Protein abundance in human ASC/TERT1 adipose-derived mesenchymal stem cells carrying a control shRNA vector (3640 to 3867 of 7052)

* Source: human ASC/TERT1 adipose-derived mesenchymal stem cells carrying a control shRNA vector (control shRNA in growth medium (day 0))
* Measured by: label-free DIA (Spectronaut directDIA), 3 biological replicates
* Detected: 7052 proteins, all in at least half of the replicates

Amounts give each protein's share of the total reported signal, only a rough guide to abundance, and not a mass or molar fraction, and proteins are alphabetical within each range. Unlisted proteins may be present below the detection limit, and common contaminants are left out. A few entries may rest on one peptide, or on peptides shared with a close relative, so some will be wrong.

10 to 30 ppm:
* Acetoacetyl-CoA synthetase (AACS) [Q86V21]
* Protein AATF (AATF) [Q9NY61]
* Active breakpoint cluster region-related protein (ABR) [Q12979]
* A disintegrin and metalloproteinase with thrombospondin motifs 10 (ADAMTS10) [Q9H324]
* Activity-dependent neuroprotector homeobox protein (ADNP) [Q9H2P0]
* A-kinase anchor protein 17A (AKAP17A) [Q02040]
* Apolipoprotein E (APOE) [P02649]
* Armadillo repeat-containing protein 10 (ARMC10) [Q8N2F6]
* Armadillo repeat-containing protein 8 (ARMC8) [Q8IUR7]
* Arylsulfatase B (ARSB) [P15848]
* Arf-GAP with SH3 domain, ANK repeat and PH domain-containing protein 2 (ASAP2) [O43150]
* ASNSD1 upstream open reading frame protein (ASDURF) [L0R819]
* Arginyl-tRNA--protein transferase 1 (ATE1) [O95260]
* Cyclic AMP-dependent transcription factor ATF-7 (ATF7) [P17544]
* Serine-protein kinase ATM (ATM) [Q13315]
* BCL11 transcription factor A (BCL11A) [Q9H165]
* Bcl-2-like protein 13 (BCL2L13) [Q9BXK5]
* Beclin-1 (BECN1) [Q14457]
* Serine/threonine-protein kinase B-raf (BRAF) [P15056]
* BSD domain-containing protein 1 (BSDC1) [Q9NW68]
* UPF0488 protein C8orf33 (C8orf33) [Q9H7E9]
* Caspase recruitment domain-containing protein 16 (CARD16) [Q5EG05]
* Caspase recruitment domain-containing protein 19 (CARD19) [Q96LW7]
* E3 ubiquitin-protein ligase CBL (CBL) [P22681]
* Cystathionine beta-synthase (CBS) [P35520]
* CCN family member 4 (CCN4) [O95388]
* Pre-mRNA-processing factor 17 (CDC40) [O60508]
* Cadherin-2 (CDH2) [P19022]
* Cilia- and flagella-associated protein 36 (CFAP36) [Q96G28]
* C-type lectin domain family 11 member A (CLEC11A) [Q9Y240]
* Lipid scramblase CLPTM1L (CLPTM1L) [Q96KA5]
* Cap-specific mRNA (nucleoside-2'-O-)-methyltransferase 1 (CMTR1) [Q8N1G2]
* Conserved oligomeric Golgi complex subunit 1 (COG1) [Q8WTW3]
* Collagen alpha-1(IV) chain (COL4A1) [P02462]
* Coronin-1A (CORO1A) [P31146]
* Di-N-acetylchitobiase (CTBS) [Q01459]
* DDB1- and CUL4-associated factor 8 (DCAF8) [Q5TAQ9]
* Putative hydrolase DDAH2 (DDAH2) [O95865]
* Triacylglycerol hydrolase DDHD2 (DDHD2) [O94830]
* ATP-dependent RNA helicase DHX29 (DHX29) [Q7Z478]
* ATP-dependent RNA helicase DHX30 (DHX30) [Q7L2E3]
* Dynamin-binding protein (DNMBP) [Q6XZF7]
* Dedicator of cytokinesis protein 10 (DOCK10) [Q96BY6]
* Docking protein 1 (DOK1) [Q99704]
* Diphthine methyl ester synthase (DPH5) [Q9H2P9]
* Dual serine/threonine and tyrosine protein kinase (DSTYK) [Q6XUX3]
* Evolutionarily conserved signaling intermediate in Toll pathway, mitochondrial (ECSIT) [Q9BQ95]
* Selenocysteine-specific elongation factor (EEFSEC) [P57772]
* Elongation factor-like GTPase 1 (EFL1) [Q7Z2Z2]
* ELMO domain-containing protein 2 (ELMOD2) [Q8IZ81]
* Elongin-A (ELOA) [Q14241]
* Elongator complex protein 2 (ELP2) [Q6IA86]
* ER membrane protein complex subunit 6 (EMC6) [Q9BV81]
* Beta-enolase (ENO3) [P13929]
* Epidermal growth factor receptor kinase substrate 8-like protein 2 (EPS8L2) [Q9H6S3]
* General transcription and DNA repair factor IIH helicase/translocase subunit XPB (ERCC3) [P19447]
* 3'-5' exoribonuclease 1 (ERI1) [Q8IV48]
* Exosome complex component CSL4 (EXOSC1) [Q9Y3B2]
* Constitutive coactivator of peroxisome proliferator-activated receptor gamma (FAM120B) [Q96EK7]
* F-BAR domain only protein 2 (FCHO2) [Q0JRZ9]
* RNA-binding protein FXR2 (FXR2) [P51116]
* Polypeptide N-acetylgalactosaminyltransferase 5 (GALNT5) [Q7Z7M9]
* Gem-associated protein 6 (GEMIN6) [Q8WXD5]
* Gamma-glutamylaminecyclotransferase (GGACT) [Q9BVM4]
* Geranylgeranyl pyrophosphate synthase (GGPS1) [O95749]
* Glutathione hydrolase 5 proenzyme (GGT5) [P36269]
* Glucose-induced degradation protein 8 homolog (GID8) [Q9NWU2]
* DNA replication complex GINS protein PSF1 (GINS1) [Q14691]
* Alpha-galactosidase A (GLA) [P06280]
* Glomulin (GLMN) [Q92990]
* Guanine nucleotide-binding protein subunit alpha-12 (GNA12) [Q03113]
* Golgi integral membrane protein 4 (GOLIM4) [O00461]
* Golgi reassembly-stacking protein 1 (GORASP1) [Q9BQQ3]
* Glycogen synthase kinase-3 alpha (GSK3A) [P49840]
* Maleylacetoacetate isomerase (GSTZ1) [O43708]
* General transcription factor IIH subunit 5 (GTF2H5) [Q6ZYL4]
* Intracellular hyaluronan-binding protein 4 (HABP4) [Q5JVS0]
* Hematopoietic lineage cell-specific protein (HCLS1) [P14317]
* Histone deacetylase 3 (HDAC3) [O15379]
* Adenosine 5'-monophosphoramidase HINT3 (HINT3) [Q9NQE9]
* Putative HLA class I histocompatibility antigen, alpha chain H (HLA-H) [P01893]
* Heme oxygenase 2 (HMOX2) [P30519]
* Iron-sulfur cluster co-chaperone protein HscB (HSCB) [Q8IWL3]
* Heat shock 70 kDa protein 14 (HSPA14) [Q0VDF9]
* Protein Red (IK) [Q13123]
* Interferon regulatory factor 3 (IRF3) [Q14653]
* Interferon-stimulated gene 20 kDa protein (ISG20) [Q96AZ6]
* Isochorismatase domain-containing protein 2 (ISOC2) [Q96AB3]
* E3 ubiquitin-protein ligase Itchy homolog (ITCH) [Q96J02]
* Tyrosine-protein kinase JAK1 (JAK1) [P23458]
* Keratinocyte-associated transmembrane protein 2 (KCT2) [Q8NC54]
* Alpha-ketoglutarate dehydrogenase component 4 (KGD4) [P82909]
* UPF0606 protein KIAA1549L (KIAA1549L) [Q6ZVL6]
* Kelch-like protein 22 (KLHL22) [Q53GT1]
* Lipid droplet-associated hydrolase (LDAH) [Q9H6V9]
* LIM domain-binding protein 2 (LDB2/LDB1) [O43679]
* Protein-lysine 6-oxidase (LOX) [P28300]
* Lipopolysaccharide-responsive and beige-like anchor protein (LRBA) [P50851]
* Protein LZIC (LZIC) [Q8WZA0]
* Core histone macro-H2A.2 (MACROH2A2) [Q9P0M6]
* Mitogen-activated protein kinase kinase kinase 7 (MAP3K7) [O43318]
* C-Jun-amino-terminal kinase-interacting protein 3 (MAPK8IP3) [Q9UPT6]
* S-adenosylmethionine synthase isoform type-1 (MAT1A) [Q00266]
* Mitochondrial antiviral-signaling protein (MAVS) [Q7Z434]
* NADP-dependent malic enzyme, mitochondrial (ME3) [Q16798]
* 7SK snRNA methylphosphate capping enzyme (MEPCE) [Q7L2J0]
* MICAL-like protein 1 (MICALL1) [Q8N3F8]
* E3 ubiquitin-protein ligase Midline-1 (MID1) [O15344]
* ER membrane protein complex subunit 5 (MMGT1) [Q8N4V1]
* MORF4 family-associated protein 1 (MRFAP1) [Q9Y605]
* Large ribosomal subunit protein uL16m (MRPL16) [Q9NX20]
* Large ribosomal subunit protein bL33m (MRPL33) [O75394]
* Small ribosomal subunit protein uS12m (MRPS12) [O15235]
* Small ribosomal subunit protein mS31 (MRPS31) [Q92665]
* Mitochondrial fission regulator 1-like (MTFR1L) [Q9H019]
* Serine/threonine-protein kinase mTOR (MTOR) [P42345]
* Myeloid-associated differentiation marker (MYADM) [Q96S97]
* NGFI-A-binding protein 2 (NAB2) [Q15742]
* NADH dehydrogenase [ubiquinone] 1 beta subcomplex subunit 7 (NDUFB7) [P17568]
* Negative elongation factor A (NELFA) [Q9H3P2]
* Neuroguidin (NGDN) [Q8NEJ9]
* Nucleoside diphosphate kinase 3 (NME3) [Q13232]
* Nucleolar complex protein 4 homolog (NOC4L) [Q9BVI4]
* Nucleolar protein 12 (NOL12) [Q9UGY1]
* Nuclear receptor-binding factor 2 (NRBF2) [Q96F24]
* Uridine diphosphate glucose pyrophosphatase NUDT14 (NUDT14) [O95848]
* Pyruvate dehydrogenase E1 component subunit alpha, testis-specific form, mitochondrial (PDHA2) [P29803]
* [Pyruvate dehydrogenase (acetyl-transferring)] kinase isozyme 1, mitochondrial (PDK1) [Q15118]
* 3-phosphoinositide-dependent protein kinase 1 (PDPK1) [O15530]
* Peroxisomal membrane protein PEX14 (PEX14) [O75381]
* Phosphorylase b kinase regulatory subunit beta (PHKB) [Q93100]
* Phosphatidylinositol 4-kinase type 2-alpha (PI4K2A) [Q9BTU6]
* Phosphatidylinositol 4-phosphate 3-kinase C2 domain-containing subunit alpha (PIK3C2A) [O00443]
* Phosphatidylinositol 4,5-bisphosphate 3-kinase catalytic subunit alpha isoform (PIK3CA) [P42336]
* Phosphatidylinositol 5-phosphate 4-kinase type-2 beta (PIP4K2B) [P78356]
* 1-phosphatidylinositol 4,5-bisphosphate phosphodiesterase beta-3 (PLCB3) [Q01970]
* Bifunctional polynucleotide phosphatase/kinase (PNKP) [Q96T60]
* DNA-directed RNA polymerase I subunit RPA12 (POLR1H) [Q9P1U0]
* DNA-directed RNA polymerase II subunit RPB7 (POLR2G) [P62487]
* DNA-directed RNA polymerase II subunit RPB11-a (POLR2J/POLR2J2/POLR2J3) [P52435]
* Liprin-alpha-1 (PPFIA1) [Q13136]
* Peptidyl-prolyl cis-trans isomerase-like 4 (PPIL4) [Q8WUA2]
* Serine/threonine-protein phosphatase 2A 56 kDa regulatory subunit alpha isoform (PPP2R5A) [Q15172]
* Serine/threonine-protein phosphatase 4 catalytic subunit (PPP4C) [P60510]
* Peptidylprolyl isomerase domain and WD repeat-containing protein 1 (PPWD1) [Q96BP3]
* 5'-AMP-activated protein kinase subunit beta-1 (PRKAB1) [Q9Y478]
* Pre-mRNA-processing factor 39 (PRPF39) [Q86UA1]
* Proline-serine-threonine phosphatase-interacting protein 2 (PSTPIP2) [Q9H939]
* Small ribosomal subunit protein mS39 (PTCD3) [Q96EY7]
* Tyrosine-protein phosphatase non-receptor type 14 (PTPN14) [Q15678]
* Receptor-type tyrosine-protein phosphatase alpha (PTPRA) [P18433]
* Receptor-type tyrosine-protein phosphatase F (PTPRF) [P10586]
* Receptor-type tyrosine-protein phosphatase S (PTPRS) [Q13332]
* Pseudouridylate synthase 7 homolog (PUS7) [Q96PZ0]
* Uncharacterized protein FLJ45252 (Q6ZSR9)
* Transcriptional regulator QRICH1 (QRICH1) [Q2TAL8]
* Ras-related protein Rab-12 (RAB12) [Q6IQ22]
* Ras-related protein Rab-27B (RAB27B) [O00194]
* Ras-related protein Rab-8A (RAB8A) [P61006]
* Rab GTPase-binding effector protein 2 (RABEP2) [Q9H5N1]
* Rab GTPase-activating protein 1-like (RABGAP1L) [Q5R372]
* Ras-related C3 botulinum toxin substrate 2 (RAC2) [P15153]
* RCC1-like G exchanging factor-like protein (RCC1L) [Q96I51]
* RAB11-binding protein RELCH (RELCH) [Q9P260]
* Serine/threonine-protein kinase RIO2 (RIOK2) [Q9BVS4]
* Rho family-interacting cell polarization regulator 1 (RIPOR1) [Q6ZS17]
* Large ribosomal subunit protein P1 (RPLP1) [P05386]
* Protein SAAL1 (SAAL1) [Q96ER3]
* Syndecan-4 (SDC4) [P31431]
* Stromal cell-derived factor 2-like protein 1 (SDF2L1) [Q9HCN8]
* Vesicle transport protein SFT2B (SFT2D2) [O95562]
* Shugoshin 2 (SGO2) [Q562F6]
* Serine/threonine-protein kinase SIK3 (SIK3) [Q9Y2K2]
* Neutral amino acid transporter A (SLC1A4) [P43007]
* Mitochondrial dicarboxylate carrier (SLC25A10) [Q9UBX3]
* Probable RNA polymerase II nuclear localization protein SLC7A6OS (SLC7A6OS) [Q96CW6]
* Stromal membrane-associated protein 2 (SMAP2) [Q8WU79]
* Protein-lysine N-trimethyltransferase SMYD5 (SMYD5) [Q6GMV2]
* Sorting nexin-7 (SNX7) [Q9UNH6]
* Spindlin-1 (SPIN1) [Q9Y657]
* Serine/arginine-rich splicing factor 4 (SRSF4) [Q08170]
* Single-stranded DNA-binding protein 2 (SSBP2) [P81877]
* Double-stranded RNA-binding protein Staufen homolog 2 (STAU2) [Q9NUL3]
* Syntaxin-18 (STX18) [Q9P2W9]
* SUN domain-containing protein 1 (SUN1) [O94901]
* Transcription elongation factor SPT6 (SUPT6H) [Q7KZ85]
* Protein SYS1 homolog (SYS1) [Q8N2H4]
* Translational activator of cytochrome c oxidase 1 (TACO1) [Q9BSH4]
* Antigen peptide transporter 1 (TAP1) [Q03518]
* Antigen peptide transporter 2 (TAP2) [Q03519]
* TBC1 domain family member 10B (TBC1D10B) [Q4KMP7]
* Telomeric repeat-binding factor 2-interacting protein 1 (TERF2IP) [Q9NYB0]
* Dimethyladenosine transferase 1, mitochondrial (TFB1M) [Q8WVM0]
* Tuftelin-interacting protein 11 (TFIP11) [Q9UBB9]
* tRNA (32-2'-O)-methyltransferase regulator THADA (THADA) [Q6YHU6]
* THO complex subunit 3 (THOC3) [Q96J01]
* Serine/threonine-protein kinase tousled-like 2 (TLK2) [Q86UE8]
* Transmembrane protein 184C (TMEM184C) [Q9NVA4]
* DNA topoisomerase 2-alpha (TOP2A) [P11388]
* Tripartite motif-containing protein 2 (TRIM2) [Q9C040]
* E3 ubiquitin-protein ligase TRIM32 (TRIM32) [Q13049]
* Pre-rRNA-processing protein TSR2 homolog (TSR2) [Q969E8]
* Tetratricopeptide repeat protein 27 (TTC27) [Q6P3X3]
* Tetratricopeptide repeat protein 39C (TTC39C) [Q8N584]
* Tetratricopeptide repeat protein 4 (TTC4) [O95801]
* Titin (TTN) [Q8WZ42]
* Gamma-tubulin complex component 3 (TUBGCP3) [Q96CW5]
* Dolichyl-diphosphooligosaccharide--protein glycosyltransferase subunit TUSC3 (TUSC3) [Q13454]
* E3 ubiquitin-protein ligase UBR2 (UBR2) [Q8IWV8]
* Ubiquitin domain-containing protein 1 (UBTD1) [Q9HAC8]
* Uridine-cytidine kinase 2 (UCK2) [Q9BZX2]
* UBAP1-MVB12-associated (UMA)-domain containing protein 1 (UMAD1) [C9J7I0]
* Vesicle transport protein USE1 (USE1) [Q9NZ43]
* Ubiquitin carboxyl-terminal hydrolase 4 (USP4) [Q13107]
* U3 small nucleolar RNA-associated protein 4 homolog (UTP4) [Q969X6]
* Vesicle-associated membrane protein 2 (VAMP2) [P63027]
* Spermatogenesis-defective protein 39 homolog (VIPAS39) [Q9H9C1]
* Vitamin K epoxide reductase complex subunit 1 (VKORC1) [Q9BQB6]
* Syndetin (VPS50) [Q96JG6]
* Serine/threonine-protein kinase VRK1 (VRK1) [Q99986]
* tRNA (guanine-N(7)-)-methyltransferase non-catalytic subunit WDR4 (WDR4) [P57081]
* WD repeat domain phosphoinositide-interacting protein 3 (WDR45B) [Q5MNZ6]
* WD repeat-containing protein 48 (WDR48) [Q8TAF3]
* NEDD4-like E3 ubiquitin-protein ligase WWP2 (WWP2) [O00308]
* Protein YIPF3 (YIPF3) [Q9GZM5]
* Protein archease (ZBTB8OS) [Q8IWT0]
* Zinc finger C3HC-type protein 1 (ZC3HC1) [Q86WB0]
* CAAX prenyl protease 1 homolog (ZMPSTE24) [O75844]